Title: Drosophila melanogaster Pdi (Protein disulfide-isomerase)

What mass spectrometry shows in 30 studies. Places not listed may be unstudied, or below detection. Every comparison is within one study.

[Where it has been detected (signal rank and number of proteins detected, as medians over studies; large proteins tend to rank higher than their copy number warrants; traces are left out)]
  S2 cells (Drosophila melanogaster with Cricket paralysis virus) — no. 4 of 750 (2 studies, 2 to 5)
  S2 cells — no. 5 of 1400 (1 study)
  S2R+ cells — no. 13 of 4200 (1 study)
  male accessory gland — no. 10 of 1500 (1 study)
  embryo — no. 14 of 1600 (1 study)
  prepupa — no. 35 of 6900 (1 study)
  midgut — no. 21 of 1400 (3 studies, 12 to 37)
  flight muscle — no. 36 of 2200 (1 study)
  testis — no. 64 of 5700 (1 study)
  larva — no. 62 of 5100 (2 studies, 44 to 80)
  trachea — no. 25 of 700 (1 study)
  whole body — no. 65 of 2500 (4 studies, 23 to 220)
  female reproductive tract — no. 90 of 1700 (1 study)
  head — no. 170 of 4600 (4 studies, 76 to 260)
  preblastoderm embryo extract — no. 590 of 2500 (1 study)

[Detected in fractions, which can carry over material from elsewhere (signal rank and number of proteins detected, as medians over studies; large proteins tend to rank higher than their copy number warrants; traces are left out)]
  L2-4 cells, membranes — no. 21 of 3900 (1 study)
  S2 cells, lipid droplets — no. 24 of 4100 (1 study)
  L2-4 cells, chromatin — no. 36 of 3400 (1 study)
  L2-4 cells, soluble nuclear extract — no. 40 of 3800 (1 study)
  L2-4 cells, cytoplasm — no. 83 of 3300 (1 study)
  brain, mitochondria — no. 70 of 2000 (1 study)
  L2-4 cells, final pellet — no. 220 of 3300 (1 study)
  ovarian somatic cells, chromatin — no. 140 of 690 (1 study)
  Kc167 cells, nucleus — no. 840 of 3600 (1 study)

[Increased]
  dissected guts of adult male Drosophila melanogaster; P. entomophila infection (6 h) vs uninfected: 1.5x (n=5)
  dissected guts of adult male Drosophila melanogaster; P. entomophila infection (16 h) vs uninfected: 1.6x (n=5)
  dissected guts of adult female Drosophila melanogaster; P. entomophila infection (16 h) vs uninfected: 2.5x (n=5)
  indirect flight muscles of adult Drosophila melanogaster; salm knockdown vs wild type: 1.9x (n=2)

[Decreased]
  fat body of third instar Drosophila melanogaster larvae; POLγ exonuclease-deficient mtDNA mutator vs tamas wild-type control: 2x (n=4)
  whole third instar Drosophila melanogaster larvae; POLγ exonuclease-deficient mtDNA mutator vs tamas wild-type control: 1.6x (n=4)

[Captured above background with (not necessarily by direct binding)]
  NeutrAvidin pull-downs of biotinylated proteins from fat body of Drosophila melanogaster larvae 6 h after wing imaginal disc ablation; Golgi Mgat2-TurboID vs cytosolic V5-TurboID labeling: 250x (n=3)
  NeutrAvidin pull-downs of biotinylated proteins from fat body of Drosophila melanogaster larvae 6 h after wing imaginal disc ablation; ER BirA*G3-ER vs cytosolic V5-TurboID labeling: 130x (n=3)
  NeutrAvidin pull-downs of biotinylated proteins from fat body of Drosophila melanogaster larvae 6 h after wing imaginal disc ablation; Golgi Mgat2-TurboID vs lacZ without TurboID: 96x (n=3)
  NeutrAvidin pull-downs of biotinylated proteins from fat body of Drosophila melanogaster larvae 0 h after wing imaginal disc ablation; Golgi Mgat2-TurboID vs cytosolic V5-TurboID labeling: 340x (n=3); this study has 4 more such comparisons
  biotinylated proteins pulled down from larval hemolymph of Drosophila melanogaster expressing a biotin ligase in the fat body; Golgi Mgat2-TurboID vs lacZ control without TurboID: 190x (n=3)
  biotinylated proteins pulled down from larval hemolymph of Drosophila melanogaster expressing a biotin ligase in the fat body; Golgi Mgat2-TurboID vs cytosolic V5-TurboID: 460x (n=3)
  biotinylated proteins pulled down from larval hemolymph of Drosophila melanogaster expressing a biotin ligase in the fat body; ER BirA*G3-ER vs lacZ control without TurboID: 190x (n=3)
  oligo-dT polyA+ RNA pull-downs from Drosophila S2 cells; UV crosslinked vs non-crosslinked: 4.6x (n=3)
  streptavidin pull-downs of biotinylated proteins from Drosophila S2 cells; dSTING-MiniTurbo pull-down vs EGFP control: 6.3x (n=6)

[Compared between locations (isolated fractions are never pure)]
  Drosophila melanogaster; jump muscle vs flight muscle: 1.5x higher (n=2)